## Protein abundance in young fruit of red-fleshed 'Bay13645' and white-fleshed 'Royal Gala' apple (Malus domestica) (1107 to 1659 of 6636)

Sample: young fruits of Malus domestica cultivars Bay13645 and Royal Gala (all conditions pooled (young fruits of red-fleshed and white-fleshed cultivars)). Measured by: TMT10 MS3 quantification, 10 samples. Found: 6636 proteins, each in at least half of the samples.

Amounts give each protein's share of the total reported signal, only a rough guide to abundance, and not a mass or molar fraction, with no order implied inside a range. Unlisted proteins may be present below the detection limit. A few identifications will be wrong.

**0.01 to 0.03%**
ACO2 (1-aminocyclopropane-1-carboxylate oxidase 2); AMADH1 (Aminoaldehyde dehydrogenase 1, peroxisomal); apgm (phosphoglycerate mutase (2,3-diphosphoglycerate-independent)); cox2 (Cytochrome c oxidase subunit 2); CYB5 (Cytochrome b5); CYN (Cyanate hydratase); DVH24_000223 (AMP-dependent synthetase/ligase domain-containing protein); DVH24_000301 (Acid phosphatase); DVH24_000358 (Transmembrane 9 superfamily member); DVH24_000395 (non-specific serine/threonine protein kinase); DVH24_000431 (Uncharacterized protein); DVH24_000480 (GOST seven transmembrane domain-containing protein); DVH24_000497 (Calcium-dependent protein kinase); DVH24_000515 (Uncharacterized protein); DVH24_000639 (alpha-1,2-Mannosidase); DVH24_000671 (glucan endo-1,3-beta-D-glucosidase); DVH24_000681 (Cytochrome P450); DVH24_000692 (dihydroxy-acid dehydratase); DVH24_000734 (Purple acid phosphatase); DVH24_000767 (methionine--tRNA ligase); DVH24_000897 (Eukaryotic translation initiation factor 3 subunit H); DVH24_000925 (Uncharacterized protein); DVH24_001050 (RRM domain-containing protein).
DVH24_001181 (EndoU domain-containing protein); DVH24_001255 (AAA+ ATPase domain-containing protein); DVH24_001265 (UBX domain-containing protein); DVH24_001588 (GST N-terminal domain-containing protein); DVH24_001654 (AAA+ ATPase domain-containing protein); DVH24_001661 (Cupin type-1 domain-containing protein); DVH24_001718 (DUF3700 domain-containing protein); DVH24_001749 (Protein kinase domain-containing protein); DVH24_001834 (Electron transfer flavoprotein subunit beta); DVH24_001873 (PPM-type phosphatase domain-containing protein); DVH24_001973 (C2 domain-containing protein); DVH24_002119 (Fiber protein Fb15); DVH24_002142 (60S acidic ribosomal protein P3); DVH24_002216 (MHD domain-containing protein); DVH24_002316 (ADP-ribosylation factor 1); DVH24_002514 (inorganic diphosphatase); DVH24_002556 (NADH dehydrogenase [ubiquinone] 1 beta subcomplex subunit 9); DVH24_002636 (MHD2 domain-containing protein); DVH24_002693 (glutathione transferase); DVH24_002749 (MPN domain-containing protein); DVH24_002798 (Peptidase A1 domain-containing protein); DVH24_003047 (DJ-1/PfpI domain-containing protein); DVH24_003073 (Ras-related protein RABA1f).
DVH24_003155 (Thioredoxin domain-containing protein); DVH24_003295 (65-kDa microtubule-associated protein 1-like); DVH24_003303 (EH domain-containing protein 1); DVH24_003304 (NAC-A/B domain-containing protein); DVH24_003671 (Probable bifunctional methylthioribulose-1-phosphate dehydratase/enolase-phosphatase E1); DVH24_003681 (3-hydroxybutyryl-CoA dehydrogenase); DVH24_003686 (PPM-type phosphatase domain-containing protein); DVH24_003786 (dihydropyrimidinase); DVH24_003872 (Uncharacterized protein); DVH24_004118 (Aspartic proteinase); DVH24_004218 (Tryptophan synthase); DVH24_004228 (Electron transfer flavoprotein subunit alpha); DVH24_004235 (SUI1 domain-containing protein); DVH24_004426 (Oxysterol-binding protein); DVH24_004484 (Uncharacterized protein); DVH24_004519 (UDP-glucuronate decarboxylase); DVH24_004527 (Uncharacterized protein); DVH24_004551 (GST N-terminal domain-containing protein); DVH24_004615 (J domain-containing protein); DVH24_004699 (Xyloglucan endotransglucosylase/hydrolase); DVH24_004716 (Tonoplast intrinsic protein); DVH24_004771 (TRASH domain-containing protein); DVH24_004876 (cysteine-S-conjugate beta-lyase).
DVH24_005032 (Calcium-dependent protein kinase); DVH24_005048 (J domain-containing protein); DVH24_005093 (TBCC domain-containing protein 1); DVH24_005217 (Sucrose-phosphatase); DVH24_005285 (Exocyst complex component Sec8); DVH24_005394 (Pyruvate dehydrogenase E1 component subunit alpha); DVH24_005594 (FAD/NAD(P)-binding domain-containing protein); DVH24_005633 (Nicalin); DVH24_005752 (Stress-response A/B barrel domain-containing protein); DVH24_005848 (Carboxypeptidase); DVH24_005855 (ABC transporter domain-containing protein); DVH24_005912 (Uncharacterized protein); DVH24_006007 (Mitogen-activated protein kinase); DVH24_006266 (Uncharacterized protein); DVH24_006270 (Exocyst complex subunit Exo70 C-terminal domain-containing protein); DVH24_006328 (NADP-dependent oxidoreductase domain-containing protein); DVH24_006462 (Transketolase-like pyrimidine-binding domain-containing protein); DVH24_006508 (beta-galactosidase); DVH24_006610 (NAD-dependent epimerase/dehydratase domain-containing protein); DVH24_006654 (peptidylprolyl isomerase); DVH24_006711 (Large ribosomal subunit protein uL6 N-terminal domain-containing protein); DVH24_006739 (Citrate synthase); DVH24_006772 (Uncharacterized protein).
DVH24_006897 (AMP-dependent synthetase/ligase domain-containing protein); DVH24_006919 (L-ascorbate peroxidase); DVH24_006926 (RING-type domain-containing protein); DVH24_006976 (Uncharacterized protein); DVH24_007006 (protein-disulfide reductase); DVH24_007022 (Single-stranded DNA binding protein Ssb-like OB fold domain-containing protein); DVH24_007134 (Band 7 domain-containing protein); DVH24_007564 (Uncharacterized protein); DVH24_007566 (Uncharacterized protein); DVH24_007593 (Fe2OG dioxygenase domain-containing protein); DVH24_007708 (Carboxypeptidase); DVH24_007726 (Pyruvate kinase); DVH24_007828 (Fibronectin type III-like domain-containing protein); DVH24_007875 (Thioredoxin domain-containing protein); DVH24_008042 (Protein kinase domain-containing protein); DVH24_008055 (tyrosine--tRNA ligase); DVH24_008059 (GMP synthase [glutamine-hydrolyzing]); DVH24_008085 (UBC core domain-containing protein); DVH24_008252 (UDP-glucose 4-epimerase); DVH24_008306 (Non-specific serine/threonine protein kinase); DVH24_008340 (Uncharacterized protein); DVH24_008409 (Amidase domain-containing protein); DVH24_008411 (Ribonuclease).
DVH24_008412 (Calnexin); DVH24_008446 (Clp R domain-containing protein); DVH24_008470 (Protein NO VEIN C-terminal domain-containing protein); DVH24_008731 (1-deoxy-D-xylulose-5-phosphate reductoisomerase); DVH24_008785 (Uncharacterized protein); DVH24_008809 (Glucose/Sorbosone dehydrogenase domain-containing protein); DVH24_008845 (Vacuolar protein sorting-associated protein 29); DVH24_008926 (40S ribosomal protein S19); DVH24_008937 (X8 domain-containing protein); DVH24_009177 (3,4-dihydroxy-2-butanone kinase); DVH24_009196 (Sucrose synthase); DVH24_009256 (PUM-HD domain-containing protein); DVH24_009455 (Alcohol dehydrogenase); DVH24_009497 (Serine hydroxymethyltransferase); DVH24_009511 (Methyltransferase); DVH24_009535 (Sucrose-phosphate synthase); DVH24_009682 (glutathione transferase); DVH24_009825 (Uncharacterized protein); DVH24_009939 (Peptidyl-prolyl cis-trans isomerase); DVH24_009981 (HMA domain-containing protein); DVH24_010042 (Uncharacterized protein); DVH24_010111 (Uncharacterized protein); DVH24_010169 (Damage-control phosphatase ARMT1-like metal-binding domain-containing protein).
DVH24_010273 (Carboxypeptidase); DVH24_010333 (peptidylprolyl isomerase); DVH24_010434 (acetyl-CoA C-acyltransferase); DVH24_010452 (AAA+ ATPase domain-containing protein); DVH24_010514 (RRM domain-containing protein); DVH24_010542 (Alpha/beta hydrolase fold-3 domain-containing protein); DVH24_010594 (Structural maintenance of chromosomes protein); DVH24_010599 (Tim44-like domain-containing protein); DVH24_010675 (Glutathione reductase); DVH24_010727 (Glutathione S-transferase); DVH24_010856 (Proteasome alpha-type subunits domain-containing protein); DVH24_010904 (Phosphoglycerate kinase); DVH24_010954 (Nucleoprotein TPR/MLP1 domain-containing protein); DVH24_011132 (Photosystem I reaction center subunit III); DVH24_011197 (Tubulin beta chain); DVH24_011216 (SIT4 phosphatase-associated family protein); DVH24_011249 (CSC1-like protein ERD4); DVH24_011277 (pyruvate dehydrogenase (acetyl-transferring)); DVH24_011287 (Cullin family profile domain-containing protein); DVH24_011389 (NADH:ubiquinone oxidoreductase intermediate-associated protein 30 domain-containing protein); DVH24_011445 (Mg-protoporphyrin IX chelatase); DVH24_011531 (allantoinase); DVH24_011591 (Pre-mRNA-splicing factor SYF1).
DVH24_012025 (F-box domain-containing protein); DVH24_012033 (Dehydrogenase E1 component domain-containing protein); DVH24_012252 (Plasma membrane ATPase); DVH24_012322 (Beta-adaptin appendage C-terminal subdomain domain-containing protein); DVH24_012333 (Aspartate aminotransferase); DVH24_012347 (Nucleoside phosphorylase domain-containing protein); DVH24_012362 (MHD1 domain-containing protein); DVH24_012433 (MPN domain-containing protein); DVH24_012435 (Succinate dehydrogenase subunit 5, mitochondrial); DVH24_012519 (Uncharacterized protein); DVH24_012532 (Uncharacterized protein); DVH24_012564 (LIM zinc-binding domain-containing protein); DVH24_012625 (Serine/threonine-protein phosphatase 2A 55 kDa regulatory subunit B); DVH24_012758 (protein-serine/threonine phosphatase); DVH24_012834 (Allene oxide synthase); DVH24_012836 (RBR-type E3 ubiquitin transferase); DVH24_012920 (Glucose-1-phosphate adenylyltransferase); DVH24_012975 (DUF4005 domain-containing protein); DVH24_013043 (Methyltransferase); DVH24_013156 (alanine--glyoxylate transaminase); DVH24_013260 (NEDD8-activating enzyme E1 catalytic subunit); DVH24_013328 (Prefoldin subunit 2); DVH24_013376 (GOLD domain-containing protein).
DVH24_013624 (SnoaL-like domain-containing protein); DVH24_013705 (Pyruvate kinase C-terminal domain-containing protein); DVH24_013817 (diaminopimelate epimerase); DVH24_013830 (Dynamin-related protein 1E); DVH24_014004 (Nucleoporin 62); DVH24_014062 (Golgi SNAP receptor complex member 1); DVH24_014119 (Hexosyltransferase); DVH24_014161 (PCI domain-containing protein); DVH24_014170 (RmlD-like substrate binding domain-containing protein); DVH24_014345 (Farnesyl pyrophosphate synthase); DVH24_014554 (C2 domain-containing protein); DVH24_014572 (Peroxisomal membrane protein 11C); DVH24_014593 (RCK N-terminal domain-containing protein); DVH24_014673 (FCP1 homology domain-containing protein); DVH24_014733 (Chlorophyll a-b binding protein, chloroplastic); DVH24_014927 (EGF-like calcium-binding domain-containing protein); DVH24_015179 (ACB domain-containing protein); DVH24_015202 (Xaa-Pro aminopeptidase P); DVH24_015327 (PITH domain-containing protein); DVH24_015353 (Serine/threonine-protein kinase BSK1-like TPR repeats domain-containing protein); DVH24_015392 (Rubisco accumulation factor 1 C-terminal domain-containing protein); DVH24_015461 (Tetraspanin-8-like); DVH24_015828 (AP-4 complex subunit epsilon).
DVH24_015887 (Uncharacterized protein); DVH24_015916 (Cysteine proteinase inhibitor); DVH24_016233 (glutathione transferase); DVH24_016721 (phosphoribosylformylglycinamidine cyclo-ligase); DVH24_016783 (O-fucosyltransferase family protein); DVH24_016785 (Histone H3); DVH24_016786 (Cytochrome c oxidase subunit); DVH24_017101 (UspA domain-containing protein); DVH24_017238 (Uncharacterized protein); DVH24_017244 (Small ribosomal subunit protein uS5c); DVH24_017330 (14-3-3 domain-containing protein); DVH24_017375 (ACT domain-containing protein); DVH24_017400 (Protein kinase domain-containing protein); DVH24_017421 (SH3 domain-containing protein); DVH24_017495 (ornithine aminotransferase); DVH24_017596 (Cellulose synthase); DVH24_017704 (CYTH domain-containing protein); DVH24_017797 (Methyltransferase FkbM domain-containing protein); DVH24_018005 (Protein phosphatase 1 regulatory subunit pprA); DVH24_018083 (Saposin B-type domain-containing protein); DVH24_018124 (Serine aminopeptidase S33 domain-containing protein); DVH24_018163 (Myosin-17-like); DVH24_018267 (Sucrose synthase).
DVH24_018319 (Subtilisin-like protease); DVH24_018482 (26S proteasome regulatory subunit RPN10); DVH24_018553 (NADP-dependent oxidoreductase domain-containing protein); DVH24_018632 (Aconitase/3-isopropylmalate dehydratase large subunit alpha/beta/alpha domain-containing protein); DVH24_018786 (Glutaredoxin domain-containing protein); DVH24_018909 (glucose-6-phosphate 1-epimerase); DVH24_018979 (Apyrase); DVH24_019022 (t-SNARE coiled-coil homology domain-containing protein); DVH24_019065 (GED domain-containing protein); DVH24_019202 (Glutathione peroxidase); DVH24_019389 (RNA helicase); DVH24_019588 (Uncharacterized protein); DVH24_019758 (PROP1-like PPR domain-containing protein); DVH24_019801 (HIT domain-containing protein); DVH24_019845 (RNA helicase); DVH24_019958 (FAD/NAD(P)-binding domain-containing protein); DVH24_019979 (Reticulon-like protein); DVH24_020030 (Small nuclear ribonucleoprotein Sm D3); DVH24_020048 (AAA+ ATPase domain-containing protein); DVH24_020062 (Prolyl endopeptidase); DVH24_020136 (Methyltransferase type 11 domain-containing protein); DVH24_020192 (Inositol-pentakisphosphate 2-kinase); DVH24_020205 (ornithine carbamoyltransferase).
DVH24_020243 (COP9 signalosome complex subunit 4); DVH24_020253 (Glucose-6-phosphate isomerase); DVH24_020295 (Nucleobase-ascorbate transporter 7); DVH24_020625 (adenine phosphoribosyltransferase); DVH24_020636 (Uncharacterized protein); DVH24_020666 (Sialate O-acetylesterase domain-containing protein); DVH24_020750 (Succinate dehydrogenase subunit 5, mitochondrial); DVH24_021001 (Aspartate/glutamate/uridylate kinase domain-containing protein); DVH24_021013 (beta-ketoacyl-[acyl-carrier-protein] synthase III); DVH24_021261 (Tyrosine specific protein phosphatases domain-containing protein); DVH24_021362 (Fructose-bisphosphate aldolase); DVH24_021398 (DNA helicase); DVH24_021439 (Glucose-1-phosphate adenylyltransferase); DVH24_021474 (4Fe-4S ferredoxin-type domain-containing protein); DVH24_021483 (Adenylyl cyclase-associated protein); DVH24_021627 (Vacuolar import/degradation Vid27 C-terminal domain-containing protein); DVH24_021657 (Caffeoyl-CoA O-methyltransferase); DVH24_021664 (Polyadenylate-binding protein); DVH24_021698 (Cyclase); DVH24_021921 (3-deoxy-8-phosphooctulonate synthase); DVH24_022099 (Inositol-1-monophosphatase); DVH24_022126 (Protein ROOT HAIR DEFECTIVE 3 homolog); DVH24_022158 (CASP-like protein).
DVH24_022217 (Ig-like domain-containing protein); DVH24_022227 (X8 domain-containing protein); DVH24_022370 (AAA+ ATPase domain-containing protein); DVH24_022418 (glutamate synthase (NADH)); DVH24_022489 (Protein SGT1 homolog); DVH24_022523 (BAHD acyltransferase DCR); DVH24_022529 (Short-chain dehydrogenase TIC 32, chloroplastic-like); DVH24_022655 (alpha-L-fucosidase); DVH24_022738 (Conserved oligomeric Golgi complex subunit 7); DVH24_022821 (Import inner membrane translocase subunit); DVH24_022934 (Clathrin heavy chain); DVH24_023116 (UDP-glucuronate decarboxylase); DVH24_023155 (beta-N-acetylhexosaminidase); DVH24_023201 (GST N-terminal domain-containing protein); DVH24_023381 (Enoyl reductase (ER) domain-containing protein); DVH24_023445 (Tryptophan synthase beta chain-like PALP domain-containing protein); DVH24_023504 (phosphoethanolamine N-methyltransferase); DVH24_023591 (Phosphatase PP2A regulatory subunit A/Splicing factor 3B subunit 1-like HEAT repeat domain-containing protein); DVH24_023612 (Peptidase A1 domain-containing protein); DVH24_023663 (non-specific serine/threonine protein kinase); DVH24_023712 (RRM domain-containing protein); DVH24_023806 (Uncharacterized protein); DVH24_024060 (Chalcone-flavonone isomerase family protein).
DVH24_024064 (Uncharacterized protein); DVH24_024074 (DNA damage-binding protein 1); DVH24_024097 (2-oxoglutarate dehydrogenase, mitochondrial); DVH24_024155 (XS domain-containing protein); DVH24_024206 (Cucumisin-like); DVH24_024376 (Ferritin); DVH24_024429 (Chalcone-flavonone isomerase family protein); DVH24_024658 (phosphoglucomutase (alpha-D-glucose-1,6-bisphosphate-dependent)); DVH24_024727 (Cytochrome b5 heme-binding domain-containing protein); DVH24_024750 (HMA domain-containing protein); DVH24_024811 (Uncharacterized protein); DVH24_024819 (J domain-containing protein); DVH24_024831 (Reticulon-like protein); DVH24_024878 (protein-serine/threonine phosphatase); DVH24_025001 (Large ribosomal subunit protein uL6 alpha-beta domain-containing protein); DVH24_025147 (Pyruvate dehydrogenase E1 component subunit beta); DVH24_025191 (Diadenosine tetraphosphate synthetase); DVH24_025224 (U2A/phosphoprotein 32 family A C-terminal domain-containing protein); DVH24_025248 (Large ribosomal subunit protein eL19 domain-containing protein); DVH24_025699 (Malate dehydrogenase); DVH24_025718 (Exocyst complex component SEC5); DVH24_025767 (Tubulin-specific chaperone A); DVH24_025820 (Malic enzyme).
DVH24_025825 (Haloacid dehalogenase-like hydrolase domain-containing protein Sgpp); DVH24_025937 (Hyaluronan/mRNA-binding protein domain-containing protein); DVH24_026110 (Anion-transporting ATPase-like domain-containing protein); DVH24_026260 (Cysteine proteinase); DVH24_026287 (Phosphatidylinositol-specific phospholipase C X domain-containing protein); DVH24_026395 (Oxygen-evolving enhancer protein 1); DVH24_026475 (Succinate dehydrogenase [ubiquinone] flavoprotein subunit, mitochondrial); DVH24_026504 (inorganic diphosphatase); DVH24_026620 (Uncoupling protein); DVH24_026678 (glutathione transferase); DVH24_026739 (TOG domain-containing protein); DVH24_026825 (Arginine biosynthesis bifunctional protein ArgJ, chloroplastic); DVH24_026856 (Cation-transporting P-type ATPase N-terminal domain-containing protein); DVH24_026890 (UBC core domain-containing protein); DVH24_026992 (Ribokinase); DVH24_027092 (NAD-dependent epimerase/dehydratase domain-containing protein); DVH24_027149 (BSD domain-containing protein); DVH24_027161 (Protein kinase domain-containing protein); DVH24_027245 (AIG1-type G domain-containing protein); DVH24_027275 (60S ribosomal protein L13); DVH24_027283 (UDP-glucuronate decarboxylase); DVH24_027709 (Plasma membrane ATPase); DVH24_027713 (GDP-fucose protein O-fucosyltransferase 2).
DVH24_027811 (phosphoglycerate dehydrogenase); DVH24_027846 (Uncharacterized protein); DVH24_027873 (Conserved oligomeric Golgi complex subunit 5); DVH24_027883 (Metallo-beta-lactamase domain-containing protein); DVH24_027887 (PH domain-containing protein); DVH24_027894 (glutathione transferase); DVH24_027970 (RNA helicase); DVH24_028089 (Eukaryotic translation initiation factor 4C); DVH24_028101 (Thioredoxin domain-containing protein); DVH24_028131 (UBX domain-containing protein); DVH24_028165 (Uncharacterized protein); DVH24_028419 (Hexosyltransferase); DVH24_028671 (Uncharacterized protein); DVH24_028673 (TOG domain-containing protein); DVH24_028707 (ABC-type xenobiotic transporter); DVH24_028716 (Photosystem II reaction center Psb28 protein); DVH24_028755 (Succinate--CoA ligase); DVH24_028774 (Dolichyl-diphosphooligosaccharide--protein glycosyltransferase subunit 2); DVH24_028889 (Uncharacterized protein); DVH24_028904 (Guanosine nucleotide diphosphate dissociation inhibitor); DVH24_028915 (Uncharacterized protein); DVH24_028945 (Rhodanese domain-containing protein); DVH24_029003 (VAMP-like protein YKT61).
DVH24_029004 (Lipocalin/cytosolic fatty-acid binding domain-containing protein); DVH24_029055 (Tr-type G domain-containing protein); DVH24_029076 (UBA domain-containing protein); DVH24_029297 (Cell wall hydroxyproline-rich glycoprotein); DVH24_029412 (Mitochondrial ATP synthase g subunit family protein); DVH24_029493 (Uncharacterized protein); DVH24_029499 (KH type-2 domain-containing protein); DVH24_029581 (Conserved oligomeric Golgi complex subunit 3); DVH24_030072 (Subtilisin-like protease); DVH24_030161 (Mitochondrial outer membrane protein porin 2-like); DVH24_030209 (Methyltransferase type 11 domain-containing protein); DVH24_030461 (Leucine-rich repeat-containing N-terminal plant-type domain-containing protein); DVH24_030559 (Carboxypeptidase); DVH24_030678 (S-adenosylmethionine synthase); DVH24_030787 (sucrose synthase); DVH24_030906 (Uncharacterized protein); DVH24_030911 (RRM domain-containing protein); DVH24_030939 (Protein-lysine N-methyltransferase DVH24_030939); DVH24_031054 (ADP/ATP translocase); DVH24_031166 (Phytocyanin domain-containing protein); DVH24_031241 (EF-hand domain-containing protein); DVH24_031244 (glycerol kinase); DVH24_031257 (J domain-containing protein).
DVH24_031260 (Protein kinase domain-containing protein); DVH24_031350 (Uncharacterized protein); DVH24_031356 (J domain-containing protein); DVH24_031357 (Translocase of chloroplast); DVH24_031390 (Aminotransferase class I/classII large domain-containing protein); DVH24_031408 (Glycosyl transferase family 1 domain-containing protein); DVH24_031411 (RanBD1 domain-containing protein); DVH24_031460 (4-coumarate--CoA ligase); DVH24_031559 (Translocon-associated protein subunit beta); DVH24_031606 (50S ribosomal protein L27, chloroplastic); DVH24_031616 (DM2 domain-containing protein); DVH24_031644 (Cytochrome c domain-containing protein); DVH24_031681 (Proteasome subunit beta); DVH24_031701 (Golgin candidate 6); DVH24_031789 (peptidylprolyl isomerase); DVH24_031925 (K Homology domain-containing protein); DVH24_031988 (U-box domain-containing protein); DVH24_031994 (Clp R domain-containing protein); DVH24_032060 (Uncharacterized protein); DVH24_032147 (14-3-3 domain-containing protein); DVH24_032305 (SET domain-containing protein); DVH24_032312 (t-SNARE coiled-coil homology domain-containing protein); DVH24_032442 (RRM domain-containing protein).
DVH24_032483 (Glucose-6-phosphate 1-dehydrogenase); DVH24_032543 (Uncharacterized protein); DVH24_032676 (Phosphoribosyltransferase domain-containing protein); DVH24_032811 (RRM domain-containing protein); DVH24_032958 (Eukaryotic translation initiation factor 3 subunit G); DVH24_033122 (phosphoribosylamine--glycine ligase); DVH24_033147 (Ion channel POLLUX); DVH24_033256 (Pinin/SDK/MemA protein domain-containing protein); DVH24_033324 (3-hydroxyacyl-[acyl-carrier-protein] dehydratase); DVH24_033356 (Alkaline/neutral invertase); DVH24_033414 (Tubulin alpha chain); DVH24_033580 (Glucose-6-phosphate isomerase); DVH24_033606 (SAICAR synthetase); DVH24_033675 (Protein kinase domain-containing protein); DVH24_033720 (Uncharacterized protein); DVH24_033836 (REF/SRPP-like protein); DVH24_034482 (Nucleoside phosphorylase domain-containing protein); DVH24_034494 (Translocon-associated protein subunit alpha); DVH24_034532 (Uncharacterized protein); DVH24_034535 (Senescence domain-containing protein); DVH24_034837 (Late embryogenesis abundant protein LEA-2 subgroup domain-containing protein); DVH24_034845 (thioredoxin-dependent peroxiredoxin); DVH24_034851 (poly(A)-specific ribonuclease).
DVH24_035087 (Annexin); DVH24_035105 (DUF2470 domain-containing protein); DVH24_035389 (Glutamine synthetase); DVH24_035431 (Glutamate decarboxylase); DVH24_035466 (DJ-1/PfpI domain-containing protein); DVH24_035515 (AMP-dependent synthetase/ligase domain-containing protein); DVH24_035532 (PII protein); DVH24_035846 (Hyaluronan/mRNA-binding protein domain-containing protein); DVH24_036005 (STI1 domain-containing protein); DVH24_036022 (EF-hand domain-containing protein); DVH24_036130 (LIMR family protein); DVH24_036134 (PdxS/SNZ N-terminal domain-containing protein); DVH24_036240 (Ubiquitin-activating enzyme E1 C-terminal domain-containing protein); DVH24_036375 (Uncharacterized protein); DVH24_036452 (non-specific serine/threonine protein kinase); DVH24_036480 (NAD-dependent epimerase/dehydratase domain-containing protein); DVH24_036547 (Serine/threonine-protein phosphatase); DVH24_036629 (Beta-mannosidase); DVH24_036740 (Cysteine synthase); DVH24_036761 (Transglutaminase-like domain-containing protein); DVH24_036764 (NADP-dependent oxidoreductase domain-containing protein); DVH24_036781 (RING-type domain-containing protein); DVH24_036860 (TOG domain-containing protein).
DVH24_036931 (ER membrane protein complex subunit 10); DVH24_037012 (Alpha-1,4 glucan phosphorylase); DVH24_037226 (PDZ domain-containing protein); DVH24_037293 (Uncharacterized protein); DVH24_037350 (Succinate dehydrogenase [ubiquinone] iron-sulfur subunit, mitochondrial); DVH24_037359 (HAUS augmin-like complex subunit 6 N-terminal domain-containing protein); DVH24_037372 (Cytochrome c domain-containing protein); DVH24_037391 (Uridine kinase); DVH24_037397 (30S ribosomal protein S21, chloroplastic); DVH24_037880 (30S ribosomal protein S13, chloroplastic); DVH24_038013 (Importin N-terminal domain-containing protein); DVH24_038017 (O-fucosyltransferase family protein); DVH24_038057 (Dirigent protein); DVH24_038126 (lipoyl(octanoyl) transferase); DVH24_038135 (Histone H3); DVH24_038213 (MPN domain-containing protein); DVH24_038236 (Farnesyl pyrophosphate synthase); DVH24_038244 (Calcineurin B-like protein); DVH24_038262 (Ubiquitin-like domain-containing protein); DVH24_038329 (Protein kinase domain-containing protein); DVH24_038596 (Tropinone reductase I); DVH24_038616 (AAA+ ATPase domain-containing protein); DVH24_038737 (Protein kinase domain-containing protein).
DVH24_038927 (Lactoylglutathione lyase); DVH24_039008 (Stress-response A/B barrel domain-containing protein); DVH24_039041 (Pentacotripeptide-repeat region of PRORP domain-containing protein); DVH24_039058 (Vesicle-fusing ATPase); DVH24_039101 (CN hydrolase domain-containing protein); DVH24_039239 (glucan endo-1,3-beta-D-glucosidase); DVH24_039360 (C2 domain-containing protein); DVH24_039399 (OBG-type G domain-containing protein); DVH24_039440 (shikimate dehydrogenase (NADP(+))); DVH24_039583 (Protein kinase domain-containing protein); DVH24_039776 (argininosuccinate synthase); DVH24_039914 (Enoyl reductase (ER) domain-containing protein); DVH24_040086 (Endoglucanase); DVH24_040302 (Nucleoporin Nup133/Nup155-like N-terminal domain-containing protein); DVH24_040340 (10 kDa chaperonin); DVH24_040346 (DNA 3-5 helicase); DVH24_040362 (Uncharacterized protein); DVH24_040369 (ABC transporter domain-containing protein); DVH24_040399 (Fructose-bisphosphate aldolase); DVH24_040734 (Protein kinase domain-containing protein); DVH24_040758 (Glycine-rich protein); DVH24_040915 (Large ribosomal subunit protein uL15/eL18 domain-containing protein); DVH24_040955 (Pectate lyase).
DVH24_041025 (C2 NT-type domain-containing protein); DVH24_041036 (Mannosyl-oligosaccharide glucosidase); DVH24_041132 (Exostosin GT47 domain-containing protein); DVH24_041133 (sterol 14alpha-demethylase); DVH24_041226 (thioredoxin-dependent peroxiredoxin); DVH24_041245 (Stress-response A/B barrel domain-containing protein); DVH24_041263 (Galactokinase); DVH24_041325 (GATA-type domain-containing protein); DVH24_041337 (Bet v I/Major latex protein domain-containing protein); DVH24_041457 (Procollagen-proline 4-dioxygenase); DVH24_041686 (Uncharacterized protein); DVH24_041727 (PX domain-containing protein); DVH24_042033 (Enoyl-ACP reductase); DVH24_042092 (Bifunctional inhibitor/plant lipid transfer protein/seed storage helical domain-containing protein); DVH24_042110 (glucan endo-1,3-beta-D-glucosidase); DVH24_042258 (Long-chain-fatty-acid--CoA ligase); DVH24_042285 (Phospholipase A-2-activating protein); DVH24_042292 (Dolichyl-diphosphooligosaccharide--protein glycosyltransferase 48 kDa subunit); DVH24_042338 (Uncharacterized protein); DVH24_042413 (J domain-containing protein); DVH24_042513 (DUF4057 domain-containing protein); DVH24_042533 (PPM-type phosphatase domain-containing protein); DVH24_042556 (Uncharacterized protein).
DVH24_042566 (Annexin); DVH24_042594 (40S ribosomal protein S17); eF-1alpha (Elongation factor 1-alpha); GAD2 (Glutamate decarboxylase); GGPPS-1 (Geranylgeranyl diphosphate synthase); LAR1 (Leucoanthocyanidin reductase 1); LHCB4.3 (Chlorophyll a-b binding protein, chloroplastic); LOX8b (Lipoxygenase); MdEXPA4 (Expansin); MdPIP1a (Plasma membrane intrinsic protein); nad7 (NADH dehydrogenase subunit 7); nad9 (NADH dehydrogenase subunit 9); NADP-ME2 (Malic enzyme); P5CDH1 (Delta-1-pyrroline-5-carboxylate dehydrogenase 1 protein); pf-1 (Profilin-1); PhR3 (Phenylpropene reductase 3); PP2A-GdRvi1-S (EF-hand domain-containing protein); psaA (Photosystem I P700 chlorophyll a apoprotein A1); Q5U788 (Inositol-1-monophosphatase); Q9ZPB7 (Aldehyde dehydrogenase family 7 member A1); rps4 (Small ribosomal subunit protein uS4c); S5VRK5 (Squalene synthase); UGE (UDP-glucose 4-epimerase).
VAMP (Vesicle-associated membrance protein).